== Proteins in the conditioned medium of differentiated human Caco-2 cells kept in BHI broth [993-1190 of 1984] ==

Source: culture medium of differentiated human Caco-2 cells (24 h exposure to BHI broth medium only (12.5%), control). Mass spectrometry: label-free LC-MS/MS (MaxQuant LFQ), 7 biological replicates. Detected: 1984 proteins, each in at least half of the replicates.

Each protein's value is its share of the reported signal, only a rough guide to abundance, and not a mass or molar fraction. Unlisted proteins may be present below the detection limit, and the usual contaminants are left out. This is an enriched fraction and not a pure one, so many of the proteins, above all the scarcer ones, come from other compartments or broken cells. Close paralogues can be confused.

  RNF114 – E3 ubiquitin-protein ligase RNF114 [Q9Y508]	0.016%
  SRI – Sorcin [P30626]	0.016%
  ELOC – Elongin-C [Q15369]	0.016%
  ACTL6A – Actin-like protein 6A [O96019]	0.016%
  CNBP – CCHC-type zinc finger nucleic acid binding protein [P62633]	0.016%
  PICALM – Phosphatidylinositol-binding clathrin assembly protein [Q13492]	0.016%
  S100A16 – Protein S100-A16 [Q96FQ6]	0.016%
  EIF3A – Eukaryotic translation initiation factor 3 subunit A [Q14152]	0.016%
  CRABP1 – Cellular retinoic acid-binding protein 1 [P29762]	0.015%
  TTN – Titin [Q8WZ42]	0.015%
  LUC7L2 – Putative RNA-binding protein Luc7-like 2 [Q9Y383]	0.015%
  DDX5 – Probable ATP-dependent RNA helicase DDX5 [P17844]	0.015%
  WARS1 – Tryptophan--tRNA ligase, cytoplasmic [P23381]	0.015%
  TIMM8A – Mitochondrial import inner membrane translocase subunit Tim8 A [O60220]	0.015%
  NASP – Nuclear autoantigenic sperm protein [P49321]	0.015%
  RGN – Regucalcin [Q15493]	0.015%
  DDX3X/DDX3Y – ATP-dependent RNA helicase DDX3X [O00571]	0.015%
  HDHD3 – Haloacid dehalogenase-like hydrolase domain-containing protein 3 [Q9BSH5]	0.015%
  SF3B2 – Splicing factor 3B subunit 2 [Q13435]	0.015%
  SNRNP200 – U5 small nuclear ribonucleoprotein 200 kDa helicase [O75643]	0.015%
  SMC3 – Structural maintenance of chromosomes protein 3 [Q9UQE7]	0.015%
  LAMB1 – Laminin subunit beta-1 [P07942]	0.015%
  MPI – Mannose-6-phosphate isomerase [P34949]	0.015%
  HAGH – Hydroxyacylglutathione hydrolase, mitochondrial [Q16775]	0.015%
  IARS2 – Isoleucine--tRNA ligase, mitochondrial [Q9NSE4]	0.015%
  PDCD6 – Programmed cell death protein 6 [O75340]	0.015%
  EIF3G – Eukaryotic translation initiation factor 3 subunit G [O75821]	0.015%
  PI3 – Elafin [P19957]	0.015%
  COL5A2 – Collagen alpha-2(V) chain [P05997]	0.015%
  EIF4A3 – Eukaryotic initiation factor 4A-III [P38919]	0.015%
  IPO9 – Importin-9 [Q96P70]	0.015%
  HIBCH – 3-hydroxyisobutyryl-CoA hydrolase, mitochondrial [Q6NVY1]	0.015%
  PPA2 – Inorganic pyrophosphatase 2, mitochondrial [Q9H2U2]	0.015%
  MINPP1 – Multiple inositol polyphosphate phosphatase 1 [Q9UNW1]	0.015%
  UCHL3 – Ubiquitin carboxyl-terminal hydrolase isozyme L3 [P15374]	0.015%
  MAPK3 – Mitogen-activated protein kinase 3 [P27361]	0.015%
  PLEC – Plectin [Q15149]	0.015%
  PEG10 – Retrotransposon-derived protein PEG10 [Q86TG7]	0.015%
  PBLD – Phenazine biosynthesis-like domain-containing protein [P30039]	0.015%
  RBBP9 – Serine hydrolase RBBP9 [O75884]	0.015%
  GMPR2 – GMP reductase 2 [Q9P2T1]	0.015%
  LY75 – Lymphocyte antigen 75 [O60449]	0.015%
  LONP1 – Lon protease homolog, mitochondrial [P36776]	0.015%
  PCK2 – Phosphoenolpyruvate carboxykinase [GTP], mitochondrial [Q16822]	0.014%
  RAB14 – Ras-related protein Rab-14 [P61106]	0.014%
  AKR1B10/AKR1B15 – Aldo-keto reductase family 1 member B10 [O60218]	0.014%
  KIF5B – Kinesin-1 heavy chain [P33176]	0.014%
  ANP32E – Acidic leucine-rich nuclear phosphoprotein 32 family member E [Q9BTT0]	0.014%
  PSMC1 – 26S proteasome regulatory subunit 4 [P62191]	0.014%
  PLS1 – Plastin-1 [Q14651]	0.014%
  MAT2B – Methionine adenosyltransferase 2 subunit beta [Q9NZL9]	0.014%
  PSMD5 – 26S proteasome non-ATPase regulatory subunit 5 [Q16401]	0.014%
  PAK2 – Serine/threonine-protein kinase PAK 2 [Q13177]	0.014%
  AP1M1 – AP-1 complex subunit mu-1 [Q9BXS5]	0.014%
  NOP58 – Nucleolar protein 58 [Q9Y2X3]	0.014%
  TTC38 – Tetratricopeptide repeat protein 38 [Q5R3I4]	0.014%
  RPL23A – Large ribosomal subunit protein uL23 [P62750]	0.014%
  MELTF – Melanotransferrin [P08582]	0.014%
  KPNA2 – Importin subunit alpha-1 [P52292]	0.014%
  NDUFAB1 – Acyl carrier protein, mitochondrial [O14561]	0.014%
  SF3A2 – Splicing factor 3A subunit 2 [Q15428]	0.014%
  PSMD3 – 26S proteasome non-ATPase regulatory subunit 3 [O43242]	0.014%
  RBBP7 – Histone-binding protein RBBP7 [Q16576]	0.014%
  PRMT5 – Protein arginine N-methyltransferase 5 [O14744]	0.014%
  MACROD1 – ADP-ribose glycohydrolase MACROD1 [Q9BQ69]	0.014%
  EIF4G2 – Eukaryotic translation initiation factor 4 gamma 2 [P78344]	0.014%
  S100A13 – Protein S100-A13 [Q99584]	0.014%
  RAB1B/RAB1C – Ras-related protein Rab-1B [Q9H0U4]	0.014%
  ENO2 – Gamma-enolase [P09104]	0.014%
  VBP1 – Prefoldin subunit 3 [P61758]	0.014%
  PLOD1 – Procollagen-lysine,2-oxoglutarate 5-dioxygenase 1 [Q02809]	0.014%
  EIF5 – Eukaryotic translation initiation factor 5 [P55010]	0.014%
  PC – Pyruvate carboxylase, mitochondrial [P11498]	0.014%
  HNRNPUL1 – Heterogeneous nuclear ribonucleoprotein U-like protein 1 [Q9BUJ2]	0.014%
  SRSF9 – Serine/arginine-rich splicing factor 9 [Q13242]	0.014%
  DIAPH1 – Protein diaphanous homolog 1 [O60610]	0.014%
  IGFBP4 – Insulin-like growth factor-binding protein 4 [P22692]	0.014%
  CARM1 – Histone-arginine methyltransferase CARM1 [Q86X55]	0.014%
  CYFIP1 – Cytoplasmic FMR1-interacting protein 1 [Q7L576]	0.014%
  CYRIB – CYFIP-related Rac1 interactor B [Q9NUQ9]	0.014%
  ARFGAP1 – ADP-ribosylation factor GTPase-activating protein 1 [Q8N6T3]	0.014%
  GDA – Guanine deaminase [Q9Y2T3]	0.014%
  AGL – Glycogen debranching enzyme [P35573]	0.014%
  ADD3 – Gamma-adducin [Q9UEY8]	0.014%
  TOP2A – DNA topoisomerase 2-alpha [P11388]	0.014%
  G3BP2 – Ras GTPase-activating protein-binding protein 2 [Q9UN86]	0.014%
  GNAS – Guanine nucleotide-binding protein G(s) subunit alpha isoforms XLas [Q5JWF2]	0.014%
  ADSL – Adenylosuccinate lyase [P30566]	0.014%
  GMDS – GDP-mannose 4,6 dehydratase [O60547]	0.014%
  ATP5MF – ATP synthase F(0) complex subunit f, mitochondrial [P56134]	0.014%
  HARS1 – Histidine--tRNA ligase, cytoplasmic [P12081]	0.013%
  PAPSS2 – Bifunctional 3'-phosphoadenosine 5'-phosphosulfate synthase 2 [O95340]	0.013%
  SLC25A13 – Electrogenic aspartate/glutamate antiporter SLC25A13, mitochondrial [Q9UJS0]	0.013%
  TXN2 – Thioredoxin, mitochondrial [Q99757]	0.013%
  MCCC2 – Methylcrotonoyl-CoA carboxylase beta chain, mitochondrial [Q9HCC0]	0.013%
  PFKM – ATP-dependent 6-phosphofructokinase, muscle type [P08237]	0.013%
  S100P – Protein S100-P [P25815]	0.013%
  USO1 – General vesicular transport factor p115 [O60763]	0.013%
  ACADSB – Short/branched chain specific acyl-CoA dehydrogenase, mitochondrial [P45954]	0.013%
  MTCH2 – Mitochondrial carrier homolog 2 [Q9Y6C9]	0.013%
  TMED10 – Transmembrane emp24 domain-containing protein 10 [P49755]	0.013%
  SNRPB2 – U2 small nuclear ribonucleoprotein B'' [P08579]	0.013%
  ABHD11 – sn-1-specific diacylglycerol lipase ABHD11 [Q8NFV4]	0.013%
  CNN2 – Calponin-2 [Q99439]	0.013%
  BZW2 – eIF5-mimic protein 1 [Q9Y6E2]	0.013%
  DECR1 – 2,4-dienoyl-CoA reductase [(3E)-enoyl-CoA-producing], mitochondrial [Q16698]	0.013%
  NAP1L4 – Nucleosome assembly protein 1-like 4 [Q99733]	0.013%
  EEF1E1 – Eukaryotic translation elongation factor 1 epsilon-1 [O43324]	0.013%
  TIPRL – TIP41-like protein [O75663]	0.013%
  PSMC2 – 26S proteasome regulatory subunit 7 [P35998]	0.013%
  ARF5 – ADP-ribosylation factor 5 [P84085]	0.013%
  DDX39A – ATP-dependent RNA helicase DDX39A [O00148]	0.013%
  SARS2 – Serine--tRNA ligase, mitochondrial [Q9NP81]	0.013%
  MAT2A – S-adenosylmethionine synthase isoform type-2 [P31153]	0.013%
  FAM3C – Protein FAM3C [Q92520]	0.013%
  IL18 – Interleukin-18 [Q14116]	0.013%
  LHPP – Phospholysine phosphohistidine inorganic pyrophosphate phosphatase [Q9H008]	0.013%
  ABCF1 – ATP-binding cassette sub-family F member 1 [Q8NE71]	0.013%
  SCRN2 – Secernin-2 [Q96FV2]	0.013%
  RPL13A – Large ribosomal subunit protein uL13 [P40429]	0.013%
  AP2B1 – AP-2 complex subunit beta [P63010]	0.013%
  IQGAP2 – Ras GTPase-activating-like protein IQGAP2 [Q13576]	0.013%
  ELAVL1 – ELAV-like protein 1 [Q15717]	0.013%
  LRPAP1 – Alpha-2-macroglobulin receptor-associated protein [P30533]	0.013%
  ETHE1 – Persulfide dioxygenase ETHE1, mitochondrial [O95571]	0.013%
  ADSS2 – Adenylosuccinate synthetase isozyme 2 [P30520]	0.013%
  TAF15 – TATA-binding protein-associated factor 2N [Q92804]	0.013%
  CSRP1 – Cysteine and glycine-rich protein 1 [P21291]	0.013%
  RECQL – ATP-dependent DNA helicase Q1 [P46063]	0.013%
  NAGA – Alpha-N-acetylgalactosaminidase [P17050]	0.013%
  PLIN2 – Perilipin-2 [Q99541]	0.013%
  EML2 – Echinoderm microtubule-associated protein-like 2 [O95834]	0.013%
  TM9SF3 – Transmembrane 9 superfamily member 3 [Q9HD45]	0.013%
  THBS1 – Thrombospondin-1 [P07996]	0.013%
  MMP1 – Interstitial collagenase [P03956]	0.013%
  NAGLU – Alpha-N-acetylglucosaminidase [P54802]	0.013%
  RPL37A – Large ribosomal subunit protein eL43 [P61513]	0.013%
  EIF3I – Eukaryotic translation initiation factor 3 subunit I [Q13347]	0.013%
  PSMC4 – 26S proteasome regulatory subunit 6B [P43686]	0.013%
  GALK1 – Galactokinase [P51570]	0.013%
  VAPB – Vesicle-associated membrane protein-associated protein B/C [O95292]	0.013%
  POR – NADPH--cytochrome P450 reductase [P16435]	0.013%
  DYNC1I2 – Cytoplasmic dynein 1 intermediate chain 2 [Q13409]	0.013%
  GLS – Glutaminase kidney isoform, mitochondrial [O94925]	0.013%
  RAB10 – Ras-related protein Rab-10 [P61026]	0.013%
  ARFGAP3 – ADP-ribosylation factor GTPase-activating protein 3 [Q9NP61]	0.013%
  GMFB – Glia maturation factor beta [P60983]	0.013%
  GALC – Galactocerebrosidase [P54803]	0.013%
  MST1/MST1L – Hepatocyte growth factor-like protein [P26927]	0.013%
  FEN1 – Flap endonuclease 1 [P39748]	0.012%
  LMAN1 – Protein ERGIC-53 [P49257]	0.012%
  STK24 – Serine/threonine-protein kinase 24 [Q9Y6E0]	0.012%
  SAR1B – Small COPII coat GTPase SAR1B [Q9Y6B6]	0.012%
  ARF3 – ADP-ribosylation factor 3 [P61204]	0.012%
  SNRPA – U1 small nuclear ribonucleoprotein A [P09012]	0.012%
  PSMC3 – 26S proteasome regulatory subunit 6A [P17980]	0.012%
  WDFY1 – WD repeat and FYVE domain-containing protein 1 [Q8IWB7]	0.012%
  CHMP4B – Charged multivesicular body protein 4b [Q9H444]	0.012%
  BSG – Basigin [P35613]	0.012%
  IDH2 – Isocitrate dehydrogenase [NADP], mitochondrial [P48735]	0.012%
  GLDC – Glycine dehydrogenase (decarboxylating), mitochondrial [P23378]	0.012%
  PPP1CB – Serine/threonine-protein phosphatase PP1-beta catalytic subunit [P62140]	0.012%
  UBE2Z – Ubiquitin-conjugating enzyme E2 Z [Q9H832]	0.012%
  CBX1 – Chromobox protein homolog 1 [P83916]	0.012%
  CASK – Peripheral plasma membrane protein CASK [O14936]	0.012%
  STXBP2 – Syntaxin-binding protein 2 [Q15833]	0.012%
  RALA – Ras-related protein Ral-A [P11233]	0.012%
  SEC23IP – SEC23-interacting protein [Q9Y6Y8]	0.012%
  EIF2A – Eukaryotic translation initiation factor 2A [Q9BY44]	0.012%
  SF3B6 – Splicing factor 3B subunit 6 [Q9Y3B4]	0.012%
  TIMM13 – Mitochondrial import inner membrane translocase subunit Tim13 [Q9Y5L4]	0.012%
  LMNB2 – Lamin-B2 [Q03252]	0.012%
  FAU – Ubiquitin-like FUBI-ribosomal protein eS30 fusion protein [P62861]	0.012%
  TIMP3 – Metalloproteinase inhibitor 3 [P35625]	0.012%
  ITPA – Inosine triphosphate pyrophosphatase [Q9BY32]	0.012%
  NIF3L1 – NIF3-like protein 1 [Q9GZT8]	0.012%
  NOP56 – Nucleolar protein 56 [O00567]	0.012%
  ARRB1 – Beta-arrestin-1 [P49407]	0.012%
  HKDC1 – Hexokinase HKDC1 [Q2TB90]	0.012%
  NMT1 – Glycylpeptide N-tetradecanoyltransferase 1 [P30419]	0.012%
  HAT1 – Histone acetyltransferase type B catalytic subunit [O14929]	0.012%
  UAP1 – UDP-N-acetylhexosamine pyrophosphorylase [Q16222]	0.012%
  DPY30 – Protein dpy-30 homolog [Q9C005]	0.012%
  INPPL1 – Phosphatidylinositol 3,4,5-trisphosphate 5-phosphatase 2 [O15357]	0.012%
  BPHL – Serine hydrolase BPHL [Q86WA6]	0.012%
  SGTA – Small glutamine-rich tetratricopeptide repeat-containing protein alpha [O43765]	0.012%
  FN3K – Fructosamine-3-kinase [Q9H479]	0.012%
  MYO1D – Unconventional myosin-Id [O94832]	0.012%
  MCM7 – DNA replication licensing factor MCM7 [P33993]	0.012%
  DSC2 – Desmocollin-2 [Q02487]	0.012%
  LSR – Lipolysis-stimulated lipoprotein receptor [Q86X29]	0.012%
  PSMD14 – 26S proteasome non-ATPase regulatory subunit 14 [O00487]	0.012%
  EIF3C/EIF3CL – Eukaryotic translation initiation factor 3 subunit C [Q99613]	0.012%
  PSAT1 – Phosphoserine aminotransferase [Q9Y617]	0.012%
  TINAGL1 – Tubulointerstitial nephritis antigen-like [Q9GZM7]	0.012%
  SUPT16H – FACT complex subunit SPT16 [Q9Y5B9]	0.012%
  CCAR2 – Cell cycle and apoptosis regulator protein 2 [Q8N163]	0.012%
  EPHX1 – Epoxide hydrolase 1 [P07099]	0.012%